Homo sapiens Serine protease 56 (PRSS56)

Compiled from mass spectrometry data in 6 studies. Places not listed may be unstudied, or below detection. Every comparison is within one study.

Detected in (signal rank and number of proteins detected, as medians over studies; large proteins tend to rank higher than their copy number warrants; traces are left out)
lens capsule | rank 36 of 680 (2 studies, 29 to 44)
inner limiting membrane | rank 280 of 670 (1 study)
anterior lens capsule | rank 920 of 5500 (1 study)
H4 neuroglioma cells | rank 1600 of 3500 (1 study)
midbrain organoids | rank 2600 of 6300 (1 study)